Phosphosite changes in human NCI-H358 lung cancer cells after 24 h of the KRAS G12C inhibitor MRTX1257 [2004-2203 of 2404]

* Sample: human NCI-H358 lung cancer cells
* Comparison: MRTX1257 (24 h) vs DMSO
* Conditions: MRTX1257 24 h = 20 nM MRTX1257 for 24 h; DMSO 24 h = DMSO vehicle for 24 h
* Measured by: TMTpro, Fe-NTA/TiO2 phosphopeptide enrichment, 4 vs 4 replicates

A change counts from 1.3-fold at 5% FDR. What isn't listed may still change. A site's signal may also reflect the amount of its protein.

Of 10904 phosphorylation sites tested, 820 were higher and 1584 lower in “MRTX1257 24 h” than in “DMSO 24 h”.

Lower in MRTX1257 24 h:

| gene name | site | protein id | fold | replicates agreeing |
| --- | --- | --- | --- | --- |
| PLEKHM2 | S264 | Q8IWE5 | 1.5× | 4/4 |
| MXRA7 | S144 | P84157 | 1.5× | 4/4 |
| AHNAK | S212 | Q09666 | 1.5× | 4/4 |
| CEP72 | S237 | Q9P209 | 1.5× | 4/4 |
| PCM1 | S960 | Q15154 | 1.5× | 4/4 |
| BOD1L1 | S3019 | Q8NFC6 | 1.5× | 4/4 |
| NAPRT | S537 | Q6XQN6 | 1.5× | 4/4 |
| SH3KBP1 | S230 | Q96B97 | 1.5× | 4/4 |
| ACIN1 | S710 | Q9UKV3 | 1.5× | 4/4 |
| BCL9L | S25 | Q86UU0 | 1.5× | 4/4 |
| TMEM51 | T234 | Q9NW97 | 1.5× | 4/4 |
| MICAL3 | S1371 | Q7RTP6 | 1.5× | 4/4 |
| RPP38 | T234 | P78345 | 1.5× | 4/4 |
| IVNS1ABP | S338 | Q9Y6Y0 | 1.5× | 4/4 |
| YBX1 | S165 | P67809 | 1.5× | 4/4 |
| CHAF1A | T865 | Q13111 | 1.5× | 4/4 |
| PDLIM2 | S197 | Q96JY6 | 1.5× | 4/4 |
| ABL2 | S936 | P42684 | 1.5× | 4/4 |
| TBC1D30 | S114 | Q9Y2I9 | 1.5× | 4/4 |
| SP100 | S476 | P23497 | 1.5× | 4/4 |
| RTN4 | S991 | Q9NQC3 | 1.5× | 4/4 |
| TELO2 | S688 | Q9Y4R8 | 1.5× | 4/4 |
| FOXK1 | S101 | P85037 | 1.5× | 4/4 |
| BABAM1 | S29 | Q9NWV8 | 1.4× | 4/4 |
| SVIL | S673 | O95425 | 1.4× | 4/4 |
| IRS2 | S391 | Q9Y4H2 | 1.4× | 4/4 |
| PALB2 | S190 | Q86YC2 | 1.4× | 4/4 |
| ANKRD11 | S505 | Q6UB99 | 1.4× | 4/4 |
| MRFAP1L2 | S18 | B2RBV5 | 1.4× | 4/4 |
| TCOF1 | T914 | Q13428 | 1.4× | 4/4 |
| SLC4A7 | S242 | Q9Y6M7 | 1.4× | 4/4 |
| LRWD1 | S259 | Q9UFC0 | 1.4× | 4/4 |
| PRRC2A | S761 | P48634 | 1.4× | 4/4 |
| DGKH | S685 | Q86XP1 | 1.4× | 4/4 |
| PPP1R15B | S508 | Q5SWA1 | 1.4× | 4/4 |
| MYBBP1A | S1308 | Q9BQG0 | 1.4× | 4/4 |
| SCAMP3 | S76 | O14828 | 1.4× | 4/4 |
| MAP1B | T1788 | P46821 | 1.4× | 4/4 |
| MAEL | S95 | Q96JY0 | 1.4× | 4/4 |
| MACF1 | S1376 | Q9UPN3 | 1.4× | 4/4 |
| PPHLN1 | S205 | Q8NEY8 | 1.4× | 4/4 |
| MSH6 | S830 | P52701 | 1.4× | 4/4 |
| NEDD4L | S449 | Q96PU5 | 1.4× | 4/4 |
| ARHGEF35 | S445 | A5YM69 | 1.4× | 4/4 |
| CNKSR2 | S390 | Q8WXI2 | 1.4× | 4/4 |
| ACBD3 | S43 | Q9H3P7 | 1.4× | 4/4 |
| DICER1 | S1160 | Q9UPY3 | 1.4× | 4/4 |
| NES | S471 | P48681 | 1.4× | 4/4 |
| TRIP12 | S1030 | Q14669 | 1.4× | 4/4 |
| YEATS2 | S447 | Q9ULM3 | 1.4× | 4/4 |
| TCOF1 | T1358 | Q13428 | 1.4× | 4/4 |
| CHAF1B | S429 | Q13112 | 1.4× | 4/4 |
| TMPO | S351 | P42166 | 1.4× | 4/4 |
| AVL9 | S244 | Q8NBF6 | 1.4× | 4/4 |
| AHCTF1 | S1541 | Q8WYP5 | 1.4× | 4/4 |
| EPS15 | S814 | P42566 | 1.4× | 4/4 |
| MADD | S813 | Q8WXG6 | 1.4× | 4/4 |
| CASP8AP2 | T1261 | Q9UKL3 | 1.4× | 4/4 |
| MYC | S86 | P01106 | 1.4× | 4/4 |
| NIPBL | T724 | Q6KC79 | 1.4× | 4/4 |
| SPRY4 | S125 | Q9C004 | 1.4× | 4/4 |
| CDC42EP4 | S174 | Q9H3Q1 | 1.4× | 4/4 |
| ZC3H4 | S1275 | Q9UPT8 | 1.4× | 4/4 |
| GPAT3 | S77 | Q53EU6 | 1.4× | 4/4 |
| SGTA | S77 | O43765 | 1.4× | 4/4 |
| PTDSS1 | S417 | P48651 | 1.4× | 4/4 |
| DYNC1LI1 | S207 | Q9Y6G9 | 1.4× | 4/4 |
| EPHB2 | T775 | P29323 | 1.4× | 4/4 |
| AHNAK | S511 | Q09666 | 1.4× | 4/4 |
| ARHGEF26 | S222 | Q96DR7 | 1.4× | 4/4 |
| KLC2 | S589 | Q9H0B6 | 1.4× | 4/4 |
| TPR | S1187 | P12270 | 1.4× | 4/4 |
| FOXK1 | S223 | P85037 | 1.4× | 4/4 |
| STIP1 | S16 | P31948 | 1.4× | 4/4 |
| SHCBP1 | S273 | Q8NEM2 | 1.4× | 4/4 |
| FGD6 | S1293 | Q6ZV73 | 1.4× | 4/4 |
| ARHGEF2 | S696 | Q92974 | 1.4× | 4/4 |
| MNX1 | S79 | P50219 | 1.4× | 4/4 |
| ZNF185 | S465 | O15231 | 1.4× | 4/4 |
| CEP131 | S14 | Q9UPN4 | 1.4× | 4/4 |
| JPT1 | S87 | Q9UK76 | 1.4× | 4/4 |
| FOXM1 | S522 | Q08050 | 1.4× | 4/4 |
| UBAP2 | T657 | Q5T6F2 | 1.4× | 4/4 |
| ANKZF1 | S361 | Q9H8Y5 | 1.4× | 4/4 |
| TPR | S1185 | P12270 | 1.4× | 4/4 |
| TANC2 | S1458 | Q9HCD6 | 1.4× | 4/4 |
| MPLKIP | S133 | Q8TAP9 | 1.4× | 4/4 |
| TPR | S2155 | P12270 | 1.4× | 4/4 |
| AHNAK2 | S1710 | Q8IVF2 | 1.4× | 4/4 |
| RBM15 | S741 | Q96T37 | 1.4× | 4/4 |
| TACC1 | T504 | O75410 | 1.4× | 4/4 |
| RNF25 | S450 | Q96BH1 | 1.4× | 4/4 |
| AP3B1 | T810 | O00203 | 1.4× | 4/4 |
| POLD3 | T277 | Q15054 | 1.4× | 4/4 |
| SRCAP | T2724 | Q6ZRS2 | 1.4× | 4/4 |
| MSL1 | S126 | Q68DK7 | 1.4× | 4/4 |
| RBL1 | T385 | P28749 | 1.4× | 4/4 |
| FYTTD1 | S16 | Q96QD9 | 1.4× | 4/4 |
| ZBTB21 | S714 | Q9ULJ3 | 1.4× | 4/4 |
| TONSL | S719 | Q96HA7 | 1.4× | 4/4 |
| RAPH1 | S139 | Q70E73 | 1.4× | 4/4 |
| PKN2 | S583 | Q16513 | 1.4× | 4/4 |
| PPP1R35 | S87 | Q8TAP8 | 1.4× | 4/4 |
| LSR | S467 | Q86X29 | 1.4× | 4/4 |
| RIF1 | S2205 | Q5UIP0 | 1.4× | 4/4 |
| ZNF217 | S795 | O75362 | 1.4× | 4/4 |
| CDC42EP1 | S302 | Q00587 | 1.4× | 4/4 |
| DYNC1LI1 | S510 | Q9Y6G9 | 1.4× | 4/4 |
| SLC12A7 | S50 | Q9Y666 | 1.4× | 4/4 |
| EDC3 | S131 | Q96F86 | 1.4× | 4/4 |
| MACIR | S167 | Q96GV9 | 1.4× | 4/4 |
| CAMSAP3 | S487 | Q9P1Y5 | 1.4× | 4/4 |
| LRP12 | S851 | Q9Y561 | 1.4× | 4/4 |
| PRCC | S212 | Q92733 | 1.4× | 4/4 |
| TPR | S2061 | P12270 | 1.4× | 4/4 |
| JPH1 | S216 | Q9HDC5 | 1.4× | 4/4 |
| KLC2 | S151 | Q9H0B6 | 1.4× | 4/4 |
| EDC4 | S780 | Q6P2E9 | 1.4× | 4/4 |
| PLEKHG3 | S741 | A1L390 | 1.4× | 4/4 |
| PRRC2A | S456 | P48634 | 1.4× | 4/4 |
| TRIM47 | S588 | Q96LD4 | 1.4× | 4/4 |
| SYNRG | S1075 | Q9UMZ2 | 1.4× | 4/4 |
| TMEM245 | S325 | Q9H330 | 1.4× | 4/4 |
| USP1 | S67 | O94782 | 1.4× | 4/4 |
| PNN | S450 | Q9H307 | 1.4× | 4/4 |
| AP3D1 | S829 | O14617 | 1.4× | 4/4 |
| KMT2A | S3036 | Q03164 | 1.4× | 4/4 |
| THOC2 | T1289 | Q8NI27 | 1.4× | 4/4 |
| POLR1G | S136 | O15446 | 1.4× | 4/4 |
| TRMT1 | T628 | Q9NXH9 | 1.4× | 4/4 |
| SLFN13 | S170 | Q68D06 | 1.4× | 4/4 |
| CHEK1 | S317 | O14757 | 1.4× | 4/4 |
| CD274 | T290 | Q9NZQ7 | 1.4× | 4/4 |
| POLE | T2023 | Q07864 | 1.4× | 4/4 |
| FOSL1 | S101 | P15407 | 1.4× | 4/4 |
| GORASP2 | T225 | Q9H8Y8 | 1.4× | 4/4 |
| KDM2A | S832 | Q9Y2K7 | 1.4× | 4/4 |
| LAMTOR1 | S27 | Q6IAA8 | 1.4× | 4/4 |
| PCBP1 | T229 | Q15365 | 1.4× | 4/4 |
| MAP3K9 | S547 | P80192 | 1.4× | 4/4 |
| CHAMP1 | S542 | Q96JM3 | 1.4× | 4/4 |
| HELB | S967 | Q8NG08 | 1.4× | 4/4 |
| SCEL | T437 | O95171 | 1.4× | 4/4 |
| RIPOR1 | S171 | Q6ZS17 | 1.4× | 4/4 |
| TBC1D8B | S1035 | Q0IIM8 | 1.4× | 4/4 |
| AP1AR | T228 | Q63HQ0 | 1.4× | 4/4 |
| PDS5B | S1259 | Q9NTI5 | 1.4× | 4/4 |
| DDX50 | S41 | Q9BQ39 | 1.4× | 4/4 |
| LPIN3 | S411 | Q9BQK8 | 1.4× | 4/4 |
| NDE1 | S306 | Q9NXR1 | 1.4× | 4/4 |
| PALM2AKAP2 | S366 | Q9Y2D5 | 1.4× | 4/4 |
| LMNA | S22 | P02545 | 1.4× | 4/4 |
| GAB1 | S551 | Q13480 | 1.4× | 4/4 |
| TNKS1BP1 | S1666 | Q9C0C2 | 1.4× | 4/4 |
| TERF2IP | S36 | Q9NYB0 | 1.4× | 4/4 |
| ZC3H13 | S64 | Q5T200 | 1.4× | 4/4 |
| EXPH5 | S1444 | Q8NEV8 | 1.4× | 4/4 |
| PTPN12 | S673 | Q05209 | 1.4× | 4/4 |
| NUP98 | T670 | P52948 | 1.4× | 4/4 |
| USP15 | S229 | Q9Y4E8 | 1.4× | 4/4 |
| PRC1 | T481 | O43663 | 1.4× | 4/4 |
| PRRC2C | S878 | Q9Y520 | 1.4× | 4/4 |
| KPNA2 | T25 | P52292 | 1.4× | 4/4 |
| FMN1 | S842 | Q68DA7 | 1.4× | 4/4 |
| PHLDB2 | T404 | Q86SQ0 | 1.4× | 4/4 |
| SCRIB | S764 | Q14160 | 1.4× | 4/4 |
| INPP5F | S935 | Q9Y2H2 | 1.4× | 4/4 |
| SCEL | T154 | O95171 | 1.4× | 4/4 |
| NFATC2 | T325 | Q13469 | 1.4× | 4/4 |
| SIPA1 | S74 | Q96FS4 | 1.4× | 4/4 |
| TPX2 | T147 | Q9ULW0 | 1.4× | 4/4 |
| UBA1 | S46 | P22314 | 1.4× | 4/4 |
| NCOR2 | S922 | Q9Y618 | 1.4× | 4/4 |
| BSDC1 | S387 | Q9NW68 | 1.4× | 4/4 |
| LMNA | S428 | P02545 | 1.4× | 4/4 |
| ANKRD17 | S1696 | O75179 | 1.4× | 4/4 |
| PRAG1 | S782 | Q86YV5 | 1.4× | 4/4 |
| DIDO1 | S1456 | Q9BTC0 | 1.4× | 4/4 |
| UBE2O | S115 | Q9C0C9 | 1.4× | 4/4 |
| AHNAK | S5762 | Q09666 | 1.4× | 4/4 |
| STMN1 | S38 | P16949 | 1.4× | 4/4 |
| RASSF8 | S387 | Q8NHQ8 | 1.4× | 4/4 |
| ATXN1L | S284 | P0C7T5 | 1.4× | 4/4 |
| ALG3 | S13 | Q92685 | 1.4× | 4/4 |
| ANKRD17 | S1709 | O75179 | 1.4× | 4/4 |
| SLC4A2 | S144 | P04920 | 1.4× | 4/4 |
| RABGEF1 | S132 | Q9UJ41 | 1.4× | 4/4 |
| TICRR | S599 | Q7Z2Z1 | 1.4× | 4/4 |
| MARCKS | S27 | P29966 | 1.4× | 4/4 |
| RIF1 | S2172 | Q5UIP0 | 1.4× | 4/4 |
| KAT6A | S954 | Q92794 | 1.4× | 4/4 |
| MASTL | S453 | Q96GX5 | 1.4× | 4/4 |
| ITGB4 | S1485 | P16144 | 1.4× | 4/4 |
| TNKS1BP1 | S851 | Q9C0C2 | 1.4× | 4/4 |
| SRGAP3 | S858 | O43295 | 1.4× | 4/4 |
| BCAR1 | S139 | P56945 | 1.4× | 4/4 |
| SSRP1 | S667 | Q08945 | 1.4× | 4/4 |
| TCOF1 | S328 | Q13428 | 1.4× | 4/4 |
| FHOD1 | T495 | Q9Y613 | 1.4× | 4/4 |
| DPF2 | S192 | Q92785 | 1.4× | 4/4 |